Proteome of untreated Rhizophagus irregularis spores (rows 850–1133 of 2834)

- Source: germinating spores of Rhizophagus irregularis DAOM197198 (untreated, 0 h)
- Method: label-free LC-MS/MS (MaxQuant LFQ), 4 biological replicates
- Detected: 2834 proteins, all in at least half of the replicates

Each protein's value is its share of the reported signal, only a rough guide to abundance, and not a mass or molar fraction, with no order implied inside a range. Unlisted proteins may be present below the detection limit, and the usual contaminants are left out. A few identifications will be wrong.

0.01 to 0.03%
- DRE2 – Fe-S cluster assembly protein DRE2
- GLOINDRAFT_26619 – Coproporphyrinogen-III oxidase
- GLOINDRAFT_315 – Mitochondrial RNA-binding protein
- GLOINDRAFT_329104 – Multiple inositol-polyphosphate phosphatase / 2,3-bisphosphoglycerate 3-phosphatase
- GLOINDRAFT_335570 – Uncharacterized protein
- GLOINDRAFT_339952 – Protein arginine n-methyltransferase
- GLOINDRAFT_340663 – Ccr4-Not transcription complex subunit 1
- GLOINDRAFT_341202 – Uncharacterized protein
- GLOINDRAFT_345159 – ER to Golgi transport-related protein
- GLOINDRAFT_347913 – Uncharacterized protein
- GLOINDRAFT_348147 – Putative Oxidoreductase, zinc-binding dehydrogenase family
- GLOINDRAFT_348439 – Myosin-1
- GLOINDRAFT_65414 – Homogentisate 1,2-dioxygenase
- GLOINDRAFT_66340 – Mitochondrial m-aaa protease yta12
- GLOINDRAFT_70390 – Secreted/periplasmic Zn-dependent insulinase-like peptidase
- GLOINDRAFT_8015 – Serine/threonine protein kinase
- GLOIN_2v1455244 – Peptide-methionine (S)-S-oxide reductase
- GLOIN_2v1456887 – CAAX prenyl protease
- GLOIN_2v1470919 – Histidinol-phosphate aminotransferase, putative
- GLOIN_2v1471163 – Crinkler effector protein N-terminal domain-containing protein
- GLOIN_2v1478663 – Actin-related protein 2/3 complex subunit 3
- GLOIN_2v1479174 – Glucosamine 6-phosphate N-acetyltransferase
- GLOIN_2v1480373 – Alpha/Beta hydrolase protein
- GLOIN_2v1481424 – Nmra-like family protein
- GLOIN_2v1484927 – Multiprotein-bridging factor 1
- GLOIN_2v1490638 – Phosphoserine aminotransferase
- GLOIN_2v1496987 – Dynein light intermediate chain 1, cytosolic
- GLOIN_2v1508635 – 3-hydroxyacyl-acp dehydratase htd2
- GLOIN_2v1509707 – Acetyl-CoA hydrolase
- GLOIN_2v1509739 – RNA polymerase II transcriptional coactivator
- GLOIN_2v1514977 – Mitochondrial import receptor subunit TOM20
- GLOIN_2v1519830 – NADH dehydrogenase [ubiquinone] 1 alpha subcomplex subunit
- GLOIN_2v1520357 – Template-activating factor I
- GLOIN_2v1532038 – Acetolactate synthase I/III small subunit
- GLOIN_2v1532112 – Guanine nucleotide-binding protein subunit beta
- GLOIN_2v1533314 – Heat shock protein Hsp70
- GLOIN_2v1533887 – Ran GDP/GTP exchange factor
- GLOIN_2v1534409 – Peptidase S8/S53 domain-containing protein
- GLOIN_2v1536576 – Phosphatidylinositol-/phosphoinositide 5-phosphatase
- GLOIN_2v1537159 – Oxidoreductase dehydrogenase
- GLOIN_2v1538830 – Mycolic acid cyclopropane synthetase-domain-containing protein
- GLOIN_2v1542089 – Actin-related protein 2/3 complex subunit 4
- GLOIN_2v1543588 – Nmra-like family protein
- GLOIN_2v1547973 – Hsp70 family protein
- GLOIN_2v1551891 – Acyl-coenzyme A oxidase
- GLOIN_2v1556127 – Mitochondrial carrier domain-containing protein
- GLOIN_2v1560590 – Altered inheritance of mitochondria protein 13
- GLOIN_2v1560824 – Glutaredoxin-3
- GLOIN_2v1571795 – Aldo/keto reductase
- GLOIN_2v1574242 – NADH dehydrogenase (Ubiquinone) 1 alpha subcomplex subunit 13
- GLOIN_2v1575576 – Small glutamine-rich tetratricopeptide repeat-containing protein alpha
- GLOIN_2v1576670 – Aminoacyl tRNA synthase complex-interacting multifunctional protein 1
- GLOIN_2v1578504 – Mago nashi protein
- GLOIN_2v1578519 – 60S Acidic ribosomal protein P1
- GLOIN_2v1580923 – Major facilitator superfamily domain-containing protein
- GLOIN_2v1582643 – Cytochrome P450
- GLOIN_2v1585500 – Phosphoenolpyruvate carboxykinase
- GLOIN_2v1585838 – Zf-c2h2 type zinc finger protein/uba domain protein
- GLOIN_2v1591466 – NAD(P)H dehydrogenase:NADPH-dependent FMN reductase
- GLOIN_2v1592096 – Vacuolar membrane protein
- GLOIN_2v1592302 – Guanosine-3,5-bis(Diphosphate) 3-pyrophosphohydrolase
- GLOIN_2v1595869 – ATP-dependent helicase
- GLOIN_2v1600279 – Aspartate-semialdehyde dehydrogenase
- GLOIN_2v1600420 – Succinate dehydrogenase [ubiquinone] cytochrome b small subunit
- GLOIN_2v1602425 – Bar domain protein
- GLOIN_2v1606171 – Aromatic ring-opening dioxygenase ligb subunit
- GLOIN_2v1606963 – Multifunctional tryptophan biosynthesis protein
- GLOIN_2v1609481 – Glycine cleavage system P protein
- GLOIN_2v1610786 – Mitochondrial genome maintenance protein
- GLOIN_2v1621756 – Branched-chain-amino-acid aminotransferase
- GLOIN_2v1622022 – PLC-like phosphodiesterase
- GLOIN_2v1625825 – Sphingolipid long chain base-responsive protein pil1
- GLOIN_2v1632028 – Ubiquitin-like protein Nedd8
- GLOIN_2v1634393 – Porphobilinogen deaminase
- GLOIN_2v1634659 – Conserved fungal protein
- GLOIN_2v1636722 – Btb/poz domain-containing protein 9
- GLOIN_2v1639549 – Aconitate hydratase, mitochondrial
- GLOIN_2v1643900 – Glutamate-5-semialdehyde dehydrogenase
- GLOIN_2v1644348 – Peptidase M20 domain-containing protein 2
- GLOIN_2v1654311 – Coatomer subunit epsilon
- GLOIN_2v1659806 – Nuclear pore complex protein Nup205
- GLOIN_2v1663282 – Alpha/Beta hydrolase protein
- GLOIN_2v1668414 – Ubx domain protein
- GLOIN_2v1671090 – Alpha carbonic anhydrase
- GLOIN_2v1671572 – inorganic phosphate transporter pho88
- GLOIN_2v1673248 – Uncharacterized protein
- GLOIN_2v1673430 – DUF1691 domain-containing protein
- GLOIN_2v1675253 – Putative splicing factor 3B subunit 3
- GLOIN_2v1678329 – Hsp70 family protein
- GLOIN_2v1679948 – ATPase, F0 complex, subunit J
- GLOIN_2v1685334 – Replication protein A subunit
- GLOIN_2v1686417 – Alpha/Beta hydrolase protein
- GLOIN_2v1687368 – NADH dehydrogenase (Ubiquinone) 1 alpha subcomplex subunit 2
- GLOIN_2v1691318 – ML domain-containing protein
- GLOIN_2v1694797 – 6,7-dimethyl-8-ribityllumazine synthase
- GLOIN_2v1695635 – Crinkler effector protein N-terminal domain-containing protein
- GLOIN_2v1696459 – NADH-ubiquinone oxidoreductase subunit
- GLOIN_2v1697858 – Carbohydrate-binding module family 19 protein
- GLOIN_2v1699017 – Cystathionine beta-synthase
- GLOIN_2v1702898 – ATP-binding cassette, subfamily B (MDR/TAP), member 1
- GLOIN_2v1706869 – Galactokinase
- GLOIN_2v1720753 – Glutathione S-transferase
- GLOIN_2v1721179 – BAX inhibitor family protein Bxi1
- GLOIN_2v1729288 – Long-chain acyl-CoA synthetase
- GLOIN_2v1732571 – Nitrate reductase (NAD(P)H)
- GLOIN_2v1733594 – Sporulation associated protein
- GLOIN_2v1736469 – U6 snRNA-associated Sm-like protein LSm2
- GLOIN_2v1737670 – Sepiapterin reductase family protein irc24
- GLOIN_2v1741624 – Threonine synthase
- GLOIN_2v1756232 – Cofilin/tropomyosin family protein abp1
- GLOIN_2v1768036 – Long-chain-fatty-acid-CoA ligase
- GLOIN_2v1771650 – Eukaryotic translation initiation factor 3 subunit K
- GLOIN_2v1774547 – YABBY protein C-terminal domain-containing protein
- GLOIN_2v1785006 – Sh3 domain-binding glutamic acid-rich-like protein 3
- GLOIN_2v1793134 – Aldehyde/histidinol dehydrogenase
- GLOIN_2v1803594 – Glycerol kinase
- GLOIN_2v1813621 – LETM1 and EF-hand domain-containing protein 1, mitochondrial
- GLOIN_2v1841200 – Hsp70 family protein
- GLOIN_2v1859738 – Ornithine carbamoyltransferase
- GLOIN_2v1872908 – Kinase-like domain-containing protein
- GLOIN_2v1879410 – Glutamine synthetase
- GLOIN_2v620327 – Glutathione synthetase
- RIR_0089900 – ATP-dependent (S)-NAD(P)H-hydrate dehydratase
- RIR_0157600 – Expressed protein
- RIR_0160600 – Synaptobrevin/VAMP-like protein
- RIR_0161500 – Adenylosuccinate lyase
- RIR_0163000 – Ubiquitin carboxyl-terminal hydrolase
- RIR_0170000 – Stomatin-like protein 2
- RIR_0173100 – Glutamate dehydrogenase NAD(P)
- RIR_0184500 – Histone deacetylase 6
- RIR_0272200 – ATP-dependent DNA helicase 2 subunit 1
- RIR_0275000 – Eukaryotic translation initiation factor 2C
- RIR_0286900 – Ubiquitin-conjugating enzyme E2 D
- RIR_0340700 – Phenylalanine-tRNA ligase, alpha subunit
- RIR_0341200 – NADH dehydrogenase (Ubiquinone) Fe-S protein 4
- RIR_0348100 – Glycolipid transfer protein het-c2
- RIR_0355600 – Putative Ubiquitin C
- RIR_0363500 – Copii-coated vesicle component
- RIR_0382500 – Signal recognition particle subunit SRP72
- RIR_0439600 – Pentafunctional AROM polypeptide
- RIR_0440700 – Triose/dihydroxyacetone kinase / FAD-AMP lyase
- RIR_0517200 – Translation initiation factor 4B
- RIR_0595900 – p-loop containing nucleoside triphosphate hydrolase
- RIR_0609600 – Uncharacterized protein
- RIR_0617800 – Mitochondrial import receptor subunit tom40
- RIR_0641300 – Sortilin
- RIR_0643300 – Probable cytochrome p450 4d14 isoform x3
- RIR_0670200 – Endoplasmic reticulum protein
- RIR_0670800 – Clock controled protein
- RIR_0672700 – V-type H+-transporting ATPase subunit D
- RIR_0682100 – M2 dsrna satellite propagation-like protein
- RIR_0735500 – Negative regulator of beta-lactamase expression protein
- RIR_0752500 – VWFA domain-containing protein
- RIR_0757100 – Transportin-3
- RIR_0851400 – Serine/threonine protein phosphatase 5 phosphatase, putative
- RIR_0857000 – Small nuclear ribonucleoprotein-associated protein
- RIR_0988000 – von willebrand domain-containing protein
- RIR_1009200 – Mitochondrion protein
- RIR_1023900 – 5-hydroxyisourate hydrolase
- RIR_1034900 – 5-nucleotidase
- RIR_1040800 – Trehalose synthase
- RIR_1053800 – Uncharacterized protein
- RIR_1061500 – Nucleolar protein
- RIR_1061800 – Cytosolic Cu/zn superoxide dismutase
- RIR_1089400 – Orotate phosphoribosyltransferase Ura5
- RIR_1099900 – Extracellular serine-rich protein
- RIR_1115300 – Titin-like
- RIR_1131500 – GTPase imap family member 8-like
- RIR_1131700 – GTPase imap family member 8-like
- RIR_1162900 – Ethanolamine-phosphate cytidylytransferase
- RIR_1164700 – Chaperone activator aha1
- RIR_1173300 – DnaJ homolog subfamily C member 7
- RIR_1177200 – Asparagine synthase
- RIR_1178600 – Nitrite reductase(NAD(P)H)
- RIR_1192600 – Natb n-acetyltransferase complex regulatory subunit naa25
- RIR_1195600 – Serine/threonine protein kinase
- RIR_1221400 – Protein disulfide isomerase
- RIR_1221800 – Dipeptidyl-peptidase 5
- RIR_1242000 – Nuclear pore protein
- RIR_1243500 – Actin-related protein 2
- RIR_1244300 – Protein scai isoform x5
- RIR_1263200 – Clavaminate synthase-like protein
- RIR_1266000 – Succinate-semialdehyde dehydrogenase
- RIR_1273200 – F-actin-capping protein subunit beta
- RIR_1273600 – Mitochondrial translation protein
- RIR_1288000 – Phosphoribosylamine--glycine ligase / phosphoribosylformylglycinamidine cyclo-ligase
- RIR_1289700 – N-acylethanolamine amidohydrolase
- RIR_1377300 – Flagellar associated protein
- RIR_1415800 – Nuclear pore complex protein Nup155
- RIR_1461400 – Carbonic anhydrase
- RIR_1483700 – Uncharacterized protein
- RIR_1505100 – Hsp70 family protein
- RIR_1528200 – Fad binding domain protein
- RIR_1555400 – Phenoloxidase subunit 1-like
- RIR_1597400 – Translation initiation factor subunit beta
- RIR_1684600 – Uncharacterized protein
- RIR_1688900 – Serine/threonine protein kinase
- RIR_1704500 – Alpha-galactosidase
- RIR_1729600 – Methylenetetrahydrofolate dehydrogenase(NAD+)
- RIR_1786900 – von willebrand domain-containing protein
- RIR_1806800 – Glycerol-3-phosphate dehydrogenase
- RIR_1813700 – Fumarylacetoacetase
- RIR_1821300 – Quinone oxidoreductase
- RIR_1887400 – Cytochrome p450 monooxygenase
- RIR_1898900 – Cys-Gly metallodipeptidase DUG1
- RIR_1954300 – Exportin-T
- RIR_1963300 – Cytosol aminopeptidase
- RIR_1964700 – Proteasomal ATPase-associated factor 1
- RIR_1966200 – Heterogeneous nuclear rnp K-like protein 2
- RIR_1996400 – Defective in cullin neddylation protein
- RIR_2016500 – 64 kDa mitochondrial NADH dehydrogenase
- RIR_2026000 – Hsp70 family protein
- RIR_2031400 – Mitogen-activated protein kinase kinase
- RIR_2034000 – Xanthine phosphoribosyltransferase (Predicted)
- RIR_2053500 – Chitin deacetylase
- RIR_2061000 – Copii-coated vesicle component
- RIR_2071600 – Uncharacterized protein
- RIR_2199800 – Phosphatidylserine decarboxylase family protein
- RIR_2245100 – DNA polymerase epsilon subunit c
- RIR_2246600 – ARGININE/SERINE RICH PRE-mRNA SPLICING FACTOR
- RIR_2275000 – Uncharacterized protein
- RIR_2326700 – Non-heme chloroperoxidase
- RIR_2338900 – von willebrand domain-containing protein
- RIR_2377100 – Protein transport protein SEC13
- RIR_2377400 – Lectin, mannose-binding 2
- RIR_2377600 – Tyrosyl-tRNA synthetase
- RIR_2399600 – Serine/threonine-protein kinase ht1-like
- RIR_2412700 – Uncharacterized protein
- RIR_2485100 – Uncharacterized protein
- RIR_2492100 – Kelch-like protein 17
- RIR_2495900 – Uncharacterized protein
- RIR_2498900 – Uncharacterized protein
- RIR_2499000 – FAS-associated factor 2
- RIR_2505200 – Protein-L-isoaspartate O-methyltransferase
- RIR_2510000 – Mitochondrial translation initiation factor 2 Ifm1p
- RIR_2510400 – Protein-serine/threonine kinase
- RIR_2510600 – Protein mediates microtubule-dependent mRNA transport
- RIR_2529400 – Uncharacterized protein
- RIR_2558000 – Gamma interferon inducible lysosomal thiol reductase
- RIR_2583500 – Serine/threonine-protein kinase
- RIR_2591000 – MICOS complex subunit MIC10
- RIR_2592300 – Chs5-Arf1p-binding protein BUD7/BCH1
- RIR_2592600 – ATP-binding cassette, subfamily D (ALD), peroxisomal long-chain fatty acid import protein
- RIR_2626600 – Deoxyribonuclease-1-like 2
- RIR_2645400 – O-acetyl-ADP-ribose deacetylase 1
- RIR_2652800 – Peroxidase
- RIR_2653700 – GMP synthase
- RIR_2739900 – tRNA uridine 5-carboxymethylaminomethyl modification enzyme
- RIR_2787400 – Kelch-like protein 17
- RIR_2831500 – Uncharacterized protein
- RIR_2849800 – Phosphoribosylformylglycinamidine synthase
- RIR_2869500 – Alpha/beta hydrolase protein
- RIR_2870100 – Folylpolyglutamate synthase
- RIR_2971600 – Sterol 3-beta-glucosyltransferase
- RIR_2977200 – UBX domain-containing protein 1
- RIR_2977600 – Lim-like protein linking chromatin modification to rnai, stc1
- RIR_3015600 – Glutamate--cysteine ligase catalytic subunit
- RIR_3036400 – DNA damage-responsive RNA polymerase-degradation factor def1
- RIR_3066400 – Serine/threonine-protein phosphatase 2A 56 kDa regulatory subunit
- RIR_3068200 – Autophagy-related protein
- RIR_3071000 – Ribose phosphate diphosphokinase subunit
- RIR_3077300 – 3-hydroxyisobutyrate dehydrogenase
- RIR_3093900 – Nudix family hydrolase
- RIR_3111900 – Gpi-anchored cell surface glycoprotein
- RIR_3179700 – Chromatin organization modifier domain-containing protein
- RIR_3265400 – ADP-ribosylation factor, arf family
- RIR_3281800 – Sec1-like syntaxin-binding protein
- RIR_3313700 – Putative YML079W
- RIR_3318800 – Ran GTPase-activating protein 1
- RIR_3319500 – Serine/threonine protein kinase
- RIR_3319800 – Septin 7
- RIR_3371200 – Patatin
- RIR_3425400 – Ubiquinol-cytochrome C reductase complex subunit
- RIR_3441100 – 3-hydroxybutyryl-CoA dehydrogenase
- RIR_3443900 – Guanylate-binding protein 4
- RIR_3446500 – RAS small monomeric GTPase
- RIR_3457700 – 1-phosphatidylinositol 4-kinase lsb6
- RIR_3458800 – Cytosine-mismatch binding protein 1
- RIR_3463300 – Mir domain containing protein
- RIR_3494610 – JEMT01016576.1_cds_EXX70534.1_9498
- RIR_3496700 – Coiled-coil domain-containing protein r3hcc1l
- RIR_3522000 – Translation initiation factor 4G
- TIF35 – Eukaryotic translation initiation factor 3 subunit G
- TIF6 – Eukaryotic translation initiation factor 6